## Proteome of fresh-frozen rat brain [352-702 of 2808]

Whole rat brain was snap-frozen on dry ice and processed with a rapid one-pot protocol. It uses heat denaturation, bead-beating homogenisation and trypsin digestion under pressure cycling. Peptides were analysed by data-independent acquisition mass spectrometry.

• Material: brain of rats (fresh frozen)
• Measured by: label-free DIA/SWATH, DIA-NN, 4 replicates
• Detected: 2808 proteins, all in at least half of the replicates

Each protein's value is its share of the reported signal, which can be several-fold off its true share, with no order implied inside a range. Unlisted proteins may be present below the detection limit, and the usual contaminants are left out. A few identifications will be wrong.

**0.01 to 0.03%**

| gene | description |
| --- | --- |
| A1bg | Alpha-1B-glycoprotein |
| Aars1 | Alanine--tRNA ligase, cytoplasmic |
| Abcb9 | ABC-type oligopeptide transporter ABCB9 |
| Acaa2 | 3-ketoacyl-CoA thiolase, mitochondrial |
| Acat1 | Acetyl-CoA acetyltransferase, mitochondrial |
| Acat2 | Acetyl-CoA acetyltransferase, cytosolic |
| Acly | ATP-citrate synthase |
| Acp1 | Low molecular weight phosphotyrosine protein phosphatase |
| Acsbg2 | Long-chain-fatty-acid--CoA ligase ACSBG2 |
| Acsl6 | Long-chain-fatty-acid--CoA ligase 6 |
| Actr1a | Alpha-centractin |
| Actr2 | Actin-related protein 2 |
| Actr3 | Actin-related protein 3 |
| Acyp2 | Acylphosphatase-2 |
| Add1 | Alpha-adducin |
| Add2 | Beta-adducin |
| Adh5 | Alcohol dehydrogenase class-3 |
| Adk | Adenosine kinase |
| Ahcy | Adenosylhomocysteinase |
| Akr1a1 | Aldo-keto reductase family 1 member A1 |
| Akr1d1 | Aldo-keto reductase family 1 member D1 |
| Akr1e2 | 1,5-anhydro-D-fructose reductase |
| Aldh2 | Aldehyde dehydrogenase, mitochondrial |
| Aldh6a1 | Methylmalonate-semialdehyde/malonate-semialdehyde dehydrogenase [acylating], mitochondrial |
| Aldh9a1 | 4-trimethylaminobutyraldehyde dehydrogenase |
| Ampd1 | AMP deaminase 1 |
| Ank3 | Ankyrin-3 |
| Anxa3 | Annexin A3 |
| Ap3m2 | AP-3 complex subunit mu-2 |
| Apoa1 | Apolipoprotein A-I |
| Aprt | Adenine phosphoribosyltransferase |
| Aqp4 | Aquaporin-4 |
| Arpc1a | Actin-related protein 2/3 complex subunit 1A |
| Arpc2 | Actin-related protein 2/3 complex subunit 2 |
| Arpc5l | Actin-related protein 2/3 complex subunit 5-like protein |
| Asrgl1 | Isoaspartyl peptidase/L-asparaginase |
| Atic | Bifunctional purine biosynthesis protein ATIC |
| Atl1 | Atlastin-1 |
| Atox1 | Copper transport protein ATOX1 |
| Atp1a4 | Sodium/potassium-transporting ATPase subunit alpha-4 |
| Atp2a2 | Sarcoplasmic/endoplasmic reticulum calcium ATPase 2 |
| Atp2b4 | Plasma membrane calcium-transporting ATPase 4 |
| Atp5mg | ATP synthase F(0) complex subunit g, mitochondrial |
| Atp5mk | ATP synthase F(0) complex subunit k, mitochondrial |
| Atp6v0d2 | V-type proton ATPase subunit d 2 |
| Atp6v1f | V-type proton ATPase subunit F |
| Bcat1 | Branched-chain-amino-acid aminotransferase, cytosolic |
| Bdh1 | D-beta-hydroxybutyrate dehydrogenase, mitochondrial |
| Bsg | Basigin |
| C3 | Complement C3 |
| Cadps | Calcium-dependent secretion activator 1 |
| Calb2 | Calretinin |
| Camk2g | Calcium/calmodulin-dependent protein kinase type II subunit gamma |
| Cap1 | Adenylyl cyclase-associated protein 1 |
| Cap2 | Adenylyl cyclase-associated protein 2 |
| Capn2 | Calpain-2 catalytic subunit |
| Capza2 | F-actin-capping protein subunit alpha-2 |
| Capzb | F-actin-capping protein subunit beta |
| Carhsp1 | Calcium-regulated heat stable protein 1 |
| Cbr1 | Carbonyl reductase [NADPH] 1 |
| Cct2 | T-complex protein 1 subunit beta |
| Cct3 | T-complex protein 1 subunit gamma |
| Cct4 | T-complex protein 1 subunit delta |
| Cct5 | T-complex protein 1 subunit epsilon |
| Cd81 | CD81 antigen |
| Cldn11 | Claudin-11 |
| Clic4 | Chloride intracellular channel protein 4 |
| Cmpk1 | UMP-CMP kinase |
| Cndp2 | Cytosolic non-specific dipeptidase |
| Cnrip1 | CB1 cannabinoid receptor-interacting protein 1 |
| Cntnap1 | Contactin-associated protein 1 |
| Cotl1 | Coactosin-like protein |
| Cplx1 | Complexin-1 |
| Cplx2 | Complexin-2 |
| Crp | C-reactive protein |
| Crym | Ketimine reductase mu-crystallin |
| Csrp1 | Cysteine and glycine-rich protein 1 |
| Cstb | Cystatin-B |
| Cttn | Src substrate cortactin |
| Cttnbp2 | Cortactin-binding protein 2 |
| Cuta | Protein CutA |
| Dctn2 | Dynactin subunit 2 |
| Ddx39a/Ddx39b | ATP-dependent RNA helicase DDX39A |
| Dlg4 | Disks large homolog 4 |
| Dnaaf1 | Dynein axonemal assembly factor 1 |
| Dnaja2 | DnaJ homolog subfamily A member 2 |
| Dnajc5 | DnaJ homolog subfamily C member 5 |
| Dnm3 | Dynamin-3 |
| Dpp6 | A-type potassium channel modulatory protein DPP6 |
| Dpysl3 | Dihydropyrimidinase-related protein 3 |
| Dpysl4 | Dihydropyrimidinase-related protein 4 |
| Dstn | Destrin |
| Dynll2 | Dynein light chain 2, cytoplasmic |
| Dynlrb1 | Dynein light chain roadblock-type 1 |
| Echs1 | Enoyl-CoA hydratase, mitochondrial |
| Eef1d | Elongation factor 1-delta |
| Eef1g | Elongation factor 1-gamma |
| Efhd2 | EF-hand domain-containing protein D2 |
| Eif4h | Eukaryotic translation initiation factor 4H |
| Eif5a | Eukaryotic translation initiation factor 5A-1 |
| Eln | Elastin |
| Elob | Elongin-B |
| Enpp6 | Glycerophosphocholine cholinephosphodiesterase ENPP6 |
| Epb41l1 | Band 4.1-like protein 1 |
| Ermn | Ermin |
| Erp29 | Endoplasmic reticulum resident protein 29 |
| Esd | S-formylglutathione hydrolase |
| Etfa | Electron transfer flavoprotein subunit alpha, mitochondrial |
| Etfb | Electron transfer flavoprotein subunit beta |
| Fah | Fumarylacetoacetase |
| Fahd2a | Oxaloacetate tautomerase Fahd2a, mitochondrial |
| Fam162a | Protein FAM162A |
| Fasn | Fatty acid synthase |
| Fau | Small ribosomal subunit protein eS30 |
| Fga | Fibrinogen alpha chain |
| G6pdx | Glucose-6-phosphate 1-dehydrogenase |
| Gad2 | Glutamate decarboxylase 2 |
| Gars1 | Glycine--tRNA ligase |
| Gda | Guanine deaminase |
| Glrx3 | Glutaredoxin-3 |
| Gmfb | Glia maturation factor beta |
| Gnai2 | Guanine nucleotide-binding protein G(i) subunit alpha-2 |
| Gnaq | Guanine nucleotide-binding protein G(q) subunit alpha |
| Gnas | Guanine nucleotide-binding protein G(s) subunit alpha isoforms short |
| Gnaz | Guanine nucleotide-binding protein G(z) subunit alpha |
| Gnl1 | Guanine nucleotide-binding protein-like 1 |
| Gpx4 | Phospholipid hydroperoxide glutathione peroxidase |
| Gsn | Gelsolin |
| Gstm5 | Glutathione S-transferase Mu 5 |
| Gstm7 | Glutathione S-transferase Mu 7 |
| Gsto1 | Glutathione S-transferase omega-1 |
| Gstt2 | Glutathione S-transferase theta-2 |
| H2az1 | Histone H2A.Z |
| Haao | 3-hydroxyanthranilate 3,4-dioxygenase |
| Hadha | Trifunctional enzyme subunit alpha, mitochondrial |
| Hagh | Hydroxyacylglutathione hydrolase, mitochondrial |
| Hapln1 | Hyaluronan and proteoglycan link protein 1 |
| Hapln2 | Hyaluronan and proteoglycan link protein 2 |
| Hmgb1 | High mobility group protein B1 |
| Hmgcs1 | Hydroxymethylglutaryl-CoA synthase, cytoplasmic |
| Hnrnpa1 | Heterogeneous nuclear ribonucleoprotein A1 |
| Hnrnpc | Heterogeneous nuclear ribonucleoprotein C |
| Hnrnpd | Heterogeneous nuclear ribonucleoprotein D0 |
| Hnrnpdl | Heterogeneous nuclear ribonucleoprotein D-like |
| Hnrnph2 | Heterogeneous nuclear ribonucleoprotein H2 |
| Hnrnpl | Heterogeneous nuclear ribonucleoprotein L |
| Hnrnpu | Heterogeneous nuclear ribonucleoprotein U |
| Hp1bp3 | Heterochromatin protein 1-binding protein 3 |
| Hpca | Neuron-specific calcium-binding protein hippocalcin |
| Hprt1 | Hypoxanthine-guanine phosphoribosyltransferase |
| Hsd17b10 | 3-hydroxyacyl-CoA dehydrogenase type-2 |
| Hsd17b12 | Very-long-chain 3-oxoacyl-CoA reductase |
| Hsp90b1 | Endoplasmin |
| Hspa1l | Heat shock 70 kDa protein 1-like |
| Hspa4 | Heat shock 70 kDa protein 4 |
| Hsph1 | Heat shock protein 105 kDa |
| Impact | Protein IMPACT |
| Itih3 | Inter-alpha-trypsin inhibitor heavy chain H3 |
| Jam3 | Junctional adhesion molecule C |
| Kcna2 | Potassium voltage-gated channel subfamily A member 2 |
| Kcnab2 | Voltage-gated potassium channel subunit beta-2 |
| Kif2a | Kinesin-like protein KIF2A |
| Kpnb1 | Importin subunit beta-1 |
| L1cam | Neural cell adhesion molecule L1 |
| Lancl1 | Glutathione S-transferase LANCL1 |
| Lasp1 | LIM and SH3 domain protein 1 |
| Letm1 | Mitochondrial proton/calcium exchanger protein |
| Lgi1 | Leucine-rich glioma-inactivated protein 1 |
| Lin7c | Protein lin-7 homolog C |
| Lmna | Prelamin-A/C |
| Lrpprc | Leucine-rich PPR motif-containing protein, mitochondrial |
| Lsamp | Limbic system-associated membrane protein |
| Macroh2a1 | Core histone macro-H2A.1 |
| Maoa | Amine oxidase [flavin-containing] A |
| Map1 | T-kininogen 1 |
| Map1lc3a | Microtubule-associated protein 1 light chain 3 alpha |
| Map2k1 | Dual specificity mitogen-activated protein kinase kinase 1 |
| Map2k2/Map2k1 | Dual specificity mitogen-activated protein kinase kinase 2 |
| Mapk3 | Mitogen-activated protein kinase 3 |
| Mapre2 | Microtubule-associated protein RP/EB family member 2 |
| Marcks | Myristoylated alanine-rich C-kinase substrate |
| Mpc2 | Mitochondrial pyruvate carrier 2 |
| Mt-atp8 | ATP synthase F(0) complex subunit 8 |
| Mtpn | Myotrophin |
| Myh10 | Myosin-10 |
| Myl6 | Myosin light polypeptide 6 |
| Mylk2 | Myosin light chain kinase 2, skeletal/cardiac muscle |
| Myo1d | Unconventional myosin-Id |
| Myo5a | Unconventional myosin-Va |
| Napa | Alpha-soluble NSF attachment protein |
| Naxe | NAD(P)H-hydrate epimerase |
| Ncan | Neurocan core protein |
| Ncl | Nucleolin |
| Ndrg1 | Protein NDRG1 |
| Ndufa5 | NADH dehydrogenase [ubiquinone] 1 alpha subcomplex subunit 5 |
| Ndufb1 | NADH dehydrogenase [ubiquinone] 1 beta subcomplex subunit 1 |
| Ndufs6 | NADH dehydrogenase [ubiquinone] iron-sulfur protein 6, mitochondrial |
| Ndufv3 | NADH dehydrogenase [ubiquinone] flavoprotein 3, mitochondrial |
| Necap1 | Adaptin ear-binding coat-associated protein 1 |
| Negr1 | Neuronal growth regulator 1 |
| Nisch | Nischarin |
| Nme1 | Nucleoside diphosphate kinase A |
| Nono | Non-POU domain-containing octamer-binding protein |
| Nrcam | Neuronal cell adhesion molecule |
| Nsfl1c | NSFL1 cofactor p47 |
| Ola1 | Obg-like ATPase 1 |
| Opa1 | Dynamin-like GTPase OPA1, mitochondrial |
| Opcml | Opioid-binding protein/cell adhesion molecule |
| Oxct1 | Succinyl-CoA:3-ketoacid coenzyme A transferase 1, mitochondrial |
| P4hb | Protein disulfide-isomerase |
| Padi2 | Protein-arginine deiminase type-2 |
| Pak1 | Serine/threonine-protein kinase PAK 1 |
| Palm | Paralemmin-1 |
| Pc | Pyruvate carboxylase, mitochondrial |
| Pcmt1 | Protein-L-isoaspartate(D-aspartate) O-methyltransferase |
| Pde1b | Dual specificity calcium/calmodulin-dependent 3',5'-cyclic nucleotide phosphodiesterase 1B |
| Pdxk | Pyridoxal kinase |
| Pdxp | Chronophin |
| Pfkl | ATP-dependent 6-phosphofructokinase, liver type |
| Pgm1 | Phosphoglucomutase-1 |
| Pgrmc1 | Membrane-associated progesterone receptor component 1 |
| Phgdh | D-3-phosphoglycerate dehydrogenase |
| Phyhip | Phytanoyl-CoA hydroxylase-interacting protein |
| Pitpna | Phosphatidylinositol transfer protein alpha isoform |
| Plec | Plectin |
| Pls3 | Plastin-3 |
| Pnp | Purine nucleoside phosphorylase |
| Ppib | Peptidyl-prolyl cis-trans isomerase B |
| Ppid | Peptidyl-prolyl cis-trans isomerase D |
| Ppme1 | Protein phosphatase methylesterase 1 |
| Ppp1ca/Ppp1cb/Ppp1cc | Serine/threonine-protein phosphatase PP1-alpha catalytic subunit |
| Ppp1r1b | Protein phosphatase 1 regulatory subunit 1B |
| Ppp1r7 | Protein phosphatase 1 regulatory subunit 7 |
| Ppp3cb | Serine/threonine-protein phosphatase 2B catalytic subunit beta isoform |
| Prkar2a | cAMP-dependent protein kinase type II-alpha regulatory subunit |
| Prkar2b | cAMP-dependent protein kinase type II-beta regulatory subunit |
| Prkcb | Protein kinase C beta type |
| Prkce | Protein kinase C epsilon type |
| Prnp | Major prion protein |
| Psma1 | Proteasome subunit alpha type-1 |
| Psma2 | Proteasome subunit alpha type-2 |
| Psma4 | Proteasome subunit alpha type-4 |
| Psma7 | Proteasome subunit alpha type-7 |
| Psmb1 | Proteasome subunit beta type-1 |
| Psmc3 | 26S proteasome regulatory subunit 6A |
| Ptms | Parathymosin |
| Pura | Transcriptional activator protein Pur-alpha |
| Purb | Transcriptional regulator protein Pur-beta |
| Rab10 | Ras-related protein Rab-10 |
| Rab14 | Ras-related protein Rab-14 |
| Rab1A | Ras-related protein Rab-1A |
| Rab1b | Ras-related protein Rab-1B |
| Rab2a | Ras-related protein Rab-2A |
| Rab7a | Ras-related protein Rab-7a |
| Rack1 | Small ribosomal subunit protein RACK1 |
| Rad23b | UV excision repair protein RAD23 homolog B |
| Rala | Ras-related protein Ral-A |
| Rap2b | Ras-related protein Rap-2b |
| Reep5 | Receptor expression-enhancing protein 5 |
| Rlc-a/Myl12b | Myosin regulatory light chain RLC-A |
| Rpl10 | Large ribosomal subunit protein uL16 |
| Rpl10a | Large ribosomal subunit protein uL1 |
| Rpl12 | Large ribosomal subunit protein uL11 |
| Rpl13 | Large ribosomal subunit protein eL13 |
| Rpl14 | Large ribosomal subunit protein eL14 |
| Rpl18 | Large ribosomal subunit protein eL18 |
| Rpl22 | Large ribosomal subunit protein eL22 |
| Rpl23a | Large ribosomal subunit protein uL23 |
| Rpl24 | Large ribosomal subunit protein eL24 |
| Rpl26 | Large ribosomal subunit protein uL24 |
| Rpl27 | Large ribosomal subunit protein eL27 |
| Rpl27a | Large ribosomal subunit protein uL15 |
| Rpl31 | Large ribosomal subunit protein eL31 |
| Rpl35 | Large ribosomal subunit protein uL29 |
| Rpl35a | Large ribosomal subunit protein eL33 |
| Rpl36 | Large ribosomal subunit protein eL36 |
| Rpl38 | Large ribosomal subunit protein eL38 |
| Rpl4 | Large ribosomal subunit protein uL4 |
| Rpl7 | Large ribosomal subunit protein uL30 |
| Rpl7a | Large ribosomal subunit protein eL8 |
| Rpl8 | Large ribosomal subunit protein uL2 |
| Rplp1 | Large ribosomal subunit protein P1 |
| Rps11 | Small ribosomal subunit protein uS17 |
| Rps12 | Small ribosomal subunit protein eS12 |
| Rps13 | Small ribosomal subunit protein uS15 |
| Rps14 | Small ribosomal subunit protein uS11 |
| Rps15a | Small ribosomal subunit protein uS8 |
| Rps16 | Small ribosomal subunit protein uS9 |
| Rps17 | Small ribosomal subunit protein eS17 |
| Rps18 | Small ribosomal subunit protein uS13 |
| Rps19 | Small ribosomal subunit protein eS19 |
| Rps2 | Small ribosomal subunit protein uS5 |
| Rps20 | Small ribosomal subunit protein uS10 |
| Rps21 | Small ribosomal subunit protein eS21 |
| Rps25 | Small ribosomal subunit protein eS25 |
| Rps26 | Small ribosomal subunit protein eS26 |
| Rps28 | Small ribosomal subunit protein eS28 |
| Rps3 | Small ribosomal subunit protein uS3 |
| Rps3a | Small ribosomal subunit protein eS1 |
| Rps4x | Small ribosomal subunit protein eS4 |
| Rps5 | Small ribosomal subunit protein uS7 |
| Rps6 | Small ribosomal subunit protein eS6 |
| Rps7 | Small ribosomal subunit protein eS7 |
| Rps8 | Small ribosomal subunit protein eS8 |
| Rps9 | Small ribosomal subunit protein uS4 |
| Rpsa | Small ribosomal subunit protein uS2 |
| Rtn1 | Reticulon-1 |
| Rtn4 | Reticulon-4 |
| Rufy3 | Protein RUFY3 |
| Samm50 | Sorting and assembly machinery component 50 homolog |
| Sars1 | Serine--tRNA ligase, cytoplasmic |
| Sccpdh | Saccharopine dehydrogenase-like oxidoreductase |
| Scg2 | Secretogranin-2 |
| Scp2 | Sterol carrier protein 2 |
| Scrn1 | Secernin-1 |
| Septin11 | Septin-11 |
| Septin2 | Septin-2 |
| Serpina1 | Alpha-1-antiproteinase |
| Sfxn1 | Sideroflexin-1 |
| Sfxn3 | Sideroflexin-3 |
| Sh3glb2 | Endophilin-B2 |
| Sirpa | Tyrosine-protein phosphatase non-receptor type substrate 1 |
| Slc17a6 | Vesicular glutamate transporter 2 |
| Slc17a7 | Vesicular glutamate transporter 1 |
| Slc1a3 | Excitatory amino acid transporter 1 |
| Slc25a18 | Mitochondrial glutamate carrier 2 |
| Slc2a3 | Solute carrier family 2, facilitated glucose transporter member 3 |
| Slc3a2 | Amino acid transporter heavy chain SLC3A2 |
| Srsf2 | Serine/arginine-rich splicing factor 2 |
| St13 | Hsc70-interacting protein |
| Stx1a | Syntaxin-1A |
| Svip | Small VCP/p97-interacting protein |
| Synj1 | Synaptojanin-1 |
| Taldo1 | Transaldolase |
| Tcp1 | T-complex protein 1 subunit alpha |
| Timm13 | Mitochondrial import inner membrane translocase subunit Tim13 |
| Tmod2 | Tropomodulin-2 |
| Tomm70 | Mitochondrial import receptor subunit TOM70 |
| Tpt1 | Translationally-controlled tumor protein |
| Tst | Thiosulfate sulfurtransferase |
| Ttr | Transthyretin |
| Ttyh1 | Protein tweety homolog 1 |
| Txndc12 | Thioredoxin domain-containing protein 12 |
| Txnl1 | Thioredoxin-like protein 1 |
| Vapa | Vesicle-associated membrane protein-associated protein A |
| Vapb | Vesicle-associated membrane protein-associated protein B |
| Vat1 | Synaptic vesicle membrane protein VAT-1 homolog |
| Vcan | Versican core protein |
| Vim | Vimentin |
| Wars1 | Tryptophan--tRNA ligase, cytoplasmic |
| Wdr7 | WD repeat-containing protein 7 |